**Sord2, Sorbitol dehydrogenase, Drosophila melanogaster**

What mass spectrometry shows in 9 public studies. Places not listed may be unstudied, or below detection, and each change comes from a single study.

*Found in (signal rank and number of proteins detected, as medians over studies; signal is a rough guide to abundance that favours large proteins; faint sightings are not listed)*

- midgut [#380 of 1900 (2 studies, 370 to 390)]
- head [#1500 of 5300 (3 studies, 1300 to 2200)]
- flight muscle [#1300 of 2200 (1 study)]
- testis [#2200 of 5700 (1 study)]

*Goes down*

- fat body of third instar Drosophila melanogaster larvae | POLγ exonuclease-deficient mtDNA mutator vs tamas wild-type control | 2.3x (n=4)
- indirect flight muscles of adult Drosophila melanogaster | salm knockdown vs wild type | 2.1x (n=2)
- whole third instar Drosophila melanogaster larvae | POLγ exonuclease-deficient mtDNA mutator vs tamas wild-type control | 1.7x (n=4)

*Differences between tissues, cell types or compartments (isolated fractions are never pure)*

- Drosophila melanogaster | jump muscle vs flight muscle | 1.8x lower (n=2)